## Urinary amino acids and nucleosides in human gallstone patients with Liver Qi Stagnation syndrome versus healthy adults

Urine from adults with gallstones, classed under the traditional Chinese medicine syndrome 'Liver Qi Stagnation', was compared with urine from healthy adults. A targeted, calibrated HILIC LC-MRM panel of amino acids, their derivatives and nucleosides was used. No treatment was given, and the syndrome label comes from traditional diagnosis based on symptoms and signs.

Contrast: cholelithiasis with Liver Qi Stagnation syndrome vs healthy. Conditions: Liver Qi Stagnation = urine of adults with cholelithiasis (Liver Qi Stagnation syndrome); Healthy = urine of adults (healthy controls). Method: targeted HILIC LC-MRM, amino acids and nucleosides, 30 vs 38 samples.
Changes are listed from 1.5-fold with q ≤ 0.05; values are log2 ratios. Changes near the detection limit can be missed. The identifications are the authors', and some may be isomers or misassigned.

Of 110 compounds tested, none was higher and 3 lower in “Liver Qi Stagnation” than in “Healthy”.

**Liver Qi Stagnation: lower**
Name	Log2 fold change	Consistent replicates	q
Anserine	-2.0	25/30	0.02
Trigonelline	-1.8	24/30	0.001
3-Methylhistidine	-1.5	27/30	0.002

The three compounds that fall here are mostly of dietary origin. Anserine comes from poultry and fish, 3-methylhistidine mainly from meat, and trigonelline from coffee and legumes. Lower levels in patients may reflect changed eating habits rather than altered metabolism.